Title: Rab43 Ras-related protein Rab-43 in Mus musculus

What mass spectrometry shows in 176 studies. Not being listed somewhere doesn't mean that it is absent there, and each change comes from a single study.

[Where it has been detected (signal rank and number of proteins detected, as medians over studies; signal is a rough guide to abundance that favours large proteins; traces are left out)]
• bone marrow-derived dendritic cells — no. 390 of 3200 (1 study)
• calvaria — no. 500 of 4600 (1 study)
• pelvis — no. 620 of 6100 (1 study)
• alveolar macrophages — no. 520 of 4000 (1 study)
• femur — no. 660 of 6200 (1 study)
• forearm bone — no. 690 of 6400 (1 study)
• glomeruli — no. 990 of 9700 (1 study)
• marginal zone B cells — no. 1000 of 4900 (1 study)
• splenic marginal zone B cells — no. 1000 of 4900 (1 study)
• MutuDC cells — no. 1300 of 6400 (1 study)
• cortical GFP-negative cells — no. 1000 of 3200 (1 study)
• activated B cells — no. 1700 of 7800 (2 studies, 1400 to 2000)
• Hoxb8-derived macrophages — no. 1400 of 5100 (2 studies, 200 to 2600)
• spinal cord macrophages — no. 1900 of 8400 (1 study)
• bone marrow pro/pre-B cells — no. 1400 of 4200 (1 study)
• cultured microglia — no. 1900 of 7000 (1 study)
• Hoxb8-derived neutrophils — no. 1400 of 3900 (1 study)
• lung neutrophils — no. 1600 of 4200 (1 study)
• C2C12 cells — no. 2200 of 7200 (1 study)
• hematopoietic progenitor cells — no. 2100 of 6600 (1 study)
• spleen — no. 2400 of 7500 (9 studies, middle half 1800 to 3300)
• dorsal root ganglion macrophages — no. 1300 of 1900 (1 study)
• bone marrow neutrophils — no. 1900 of 4000 (3 studies, 1700 to 2100)
• bone marrow-derived macrophages — no. 2400 of 6200 (7 studies, 550 to 4300)
• blood basophils — no. 1900 of 3700 (1 study)
• splenic red pulp macrophages — no. 2500 of 6400 (1 study)
• kidney glomerulus — no. 2900 of 8800 (1 study)
• cancer-associated fibroblasts — no. 2300 of 5500 (1 study)
• cecal submucosal edema — no. 1400 of 2100 (1 study)
• BV-2 cells — no. 2900 of 8100 (1 study)
• gastric epithelial cells — no. 2200 of 4400 (1 study)
• B cells — no. 2800 of 6800 (2 studies, 2700 to 2900)
• liver-recruited macrophages — no. 2300 of 4600 (1 study)
• glomerulus — no. 2900 of 7200 (2 studies, 740 to 5100)
• Paneth cells — no. 2400 of 4600 (1 study)
• Paneth cells (Mus musculus with Salmonella enterica) — no. 2400 of 4600 (1 study)
• jejunum — no. 3200 of 7600 (2 studies, 2600 to 3800)
• spleen B cells — no. 2800 of 5900 (2 studies)
• Hoxb8 progenitor cells — no. 2600 of 4800 (1 study)
• hepatocytes — no. 3200 of 7100 (2 studies, 2300 to 4000)
• liver — no. 2800 of 5500 (52 studies, middle half 2200 to 3300)
• nucleus pulposus — no. 2500 of 4300 (1 study)
• CD4+ T cells — no. 3300 of 7200 (4 studies, 3200 to 4300)
• colon epithelial cells — no. 3200 of 6800 (3 studies, 2800 to 3400)
• bone marrow — no. 3400 of 7600 (2 studies)
• peritoneal mast cells — no. 2700 of 4700 (1 study)
• Th2 cells — no. 3400 of 7200 (2 studies, 3000 to 3700)
• activated CD4+ T cells — no. 2800 of 4800 (1 study)
• peritoneal macrophages — no. 3300 of 6800 (1 study)
• sperm — no. 2700 of 4200 (1 study)
• C2C12 myotubes — no. 2500 of 3600 (1 study)
• microglia — no. 3300 of 6300 (7 studies, 2600 to 4100)
• mast cells — no. 3400 of 6600 (1 study)
• B16 cells — no. 3200 of 5600 (1 study)
• activated splenocytes — no. 3000 of 5000 (1 study)
• natural killer cells — no. 2900 of 4600 (2 studies)
• intestinal epithelial cells — no. 3700 of 7300 (1 study)
• peritoneal exudate cells — no. 3000 of 4700 (1 study)
• small intestine — no. 3600 of 6900 (1 study)
• small intestine epithelium — no. 3100 of 4900 (1 study)
• thoracic aorta — no. 3900 of 7900 (1 study)
• T cells — no. 3500 of 6100 (1 study)
• blood myeloid cells — no. 3500 of 6000 (1 study)
• colon — no. 4200 of 8800 (3 studies, 3800 to 4900)
• pancreas — no. 3900 of 7400 (2 studies, 3800 to 4000)
• lung tumor — no. 3400 of 5500 (1 study)
• pancreatic islets — no. 4200 of 8500 (2 studies, 3800 to 4700)
• lung — no. 4200 of 8000 (4 studies, 1000 to 5000)
• embryonic fibroblasts — no. 4200 of 7700 (6 studies, 3500 to 6300)
• kidney — no. 4300 of 7900 (3 studies, 3400 to 4500)
• γδT17 cells — no. 3800 of 6100 (1 study)
• spermatocytes — no. 4100 of 7000 (1 study)
• preosteoclasts — no. 3700 of 5600 (1 study)
• large intestine — no. 4300 of 7300 (1 study)
• colon epithelium (Mus musculus with Citrobacter rodentium) — no. 4000 of 6300 (1 study)
• spermatogonia — no. 4400 of 7300 (1 study)
• thymus — no. 4700 of 7900 (2 studies, 4000 to 5300)
• gonadal white adipocytes — no. 4600 of 7600 (1 study)
• Hepa 1-6 cells — no. 4700 of 7800 (1 study)
• intestine — no. 4800 of 8000 (1 study)
• brain — no. 4900 of 8300 (3 studies, 540 to 6900)
• testis — no. 5000 of 8400 (3 studies, 2400 to 5200)
• round spermatids — no. 4600 of 7000 (1 study)
• ML-1 cells — no. 4600 of 7000 (1 study)
• CD8+ T cells — no. 4900 of 7700 (4 studies, 3900 to 5300)
• subcutaneous adipose tissue — no. 5200 of 8700 (1 study)
• stomach — no. 4900 of 7400 (2 studies, 4500 to 5200)
• visceral adipose tissue — no. 5300 of 8700 (1 study)
• blood progenitor cells — no. 5500 of 8300 (1 study)

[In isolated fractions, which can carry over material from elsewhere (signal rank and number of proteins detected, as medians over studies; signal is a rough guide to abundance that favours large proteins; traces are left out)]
• B16-F10 cells, extracellular vesicles — no. 110 of 1300 (1 study)
• splenic dendritic cells, plasma membrane — no. 160 of 1400 (1 study)
• splenic dendritic cells, intracellular compartment — no. 210 of 1500 (1 study)
• Melan-A cells, extracellular vesicles — no. 240 of 830 (1 study)
• liver, mitochondria — no. 710 of 2700 (1 study)
• mesothelial cells, membranes — no. 1600 of 6000 (1 study)
• small intestinal epithelial cells, membranes — no. 1900 of 6400 (1 study)
• bone marrow, membranes — no. 2500 of 8500 (1 study)

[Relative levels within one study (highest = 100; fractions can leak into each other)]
• liver 100, kidney 61, brain 48
• spleen 100, bone marrow 50, liver 46, large intestine 37, down to brain 13

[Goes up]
• anti-IgM (40 h) vs naive [B cells purified from lymph nodes of adult C57BL/6 mice]: 1.6-fold (n=3)
• LPS (24 h) vs untreated, wild type [bone marrow-derived macrophages from mice]: 38-fold (n=3)
• LPS (48 h) vs untreated, wild type [bone marrow-derived macrophages from mice]: 44-fold (n=3)
• day 4 neutrophils vs day 0 progenitors, control cells [neutrophils differentiated from mouse Hoxb8 cells for 4 days vs mouse Hoxb8 cell-derived progenitors, before differentiation]: 2.6-fold (n=3)
• GLP-1RA vs vehicle [hypothalamus of male diet-induced obese C57BL/6J mice]: 2.3-fold (n=5)
• poly(I:C) (10 µg/ml, 24 h) vs untrained [macrophages differentiated in culture from mouse Hoxb8 progenitors with M-CSF]: 1.6-fold (n=4)
• beta-cell Vps41 knockout vs floxed control [pancreatic islets of female mice]: 2.5-fold (n=3)
• IFN-γ and LPS (24 h) vs untreated [mouse RAW264.7 macrophage cell line]: 2.7-fold (n=3, technical repeats)
• IFN-γ activation vs resting [phagosomes isolated from RAW264.7 mouse macrophages]: 18-fold (n=3)
• Pkp2 conditional knockout vs control [right ventricle of mice]: 1.8-fold (n=5)
• imiquimod with vehicle gel vs vehicle gel only [back skin of adult mice]: 1.6-fold (n=6)
• zygotene vs leptotene spermatocytes [sorted male germ cells from mouse testis]: 2-fold (n=3)

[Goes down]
• TLR9 ligand added vs none, in wild-type B cells stimulated with anti-IgM and anti-CD40 [splenic CD23+ B cells from mice, purified and stimulated in vitro]: 1.5-fold (n=4)
• TLR9 ligand added vs none, in Rock1 knockout B cells stimulated with anti-IgM and anti-CD40 [splenic CD23+ B cells from mice, purified and stimulated in vitro]: 1.4-fold (n=4)
• anti-IgM + anti-CD40 + IL-4 (40 h) vs naive [B cells purified from lymph nodes of adult C57BL/6 mice]: 2-fold (n=3)
• leukemia with homozygous mutant IL7R vs control pro/pre-B cells [sorted CD45-intermediate B220-intermediate IgM-negative pro- and pre-B cell precursors from bone marrow of mice]: 2.6-fold (n=3)
• Zbed6 knockout vs wild type [C2C12 mouse myoblast cells]: 2.2-fold
• liver-specific Lonp1 knockout vs wild type [liver of mice]: 1.6-fold (n=3)
• hepatocyte-specific Atg7 knockout vs control [cytoplasmic fraction of livers from 3-month-old C57BL/6 mice]: 1.7-fold
• Maea conditional knockout vs wild type [sorted blood reticulocytes of mice]: 1.5-fold (n=3)
• round spermatids vs late diplotene spermatocytes [sorted male germ cells from mouse testis]: 1.6-fold (n=3)

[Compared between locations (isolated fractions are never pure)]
• GFP-positive interneurons vs GFP-negative cells, both from sham mice [Mus musculus]: 2.1-fold higher (n=6)
• liver vs brain [Mus musculus]: 2.1-fold higher (n=2)
• pDC vs cDC1 [Mus musculus]: 5.4-fold lower (n=4)
• thymus vs spleen [Mus musculus]: quantified only in spleen (n=3)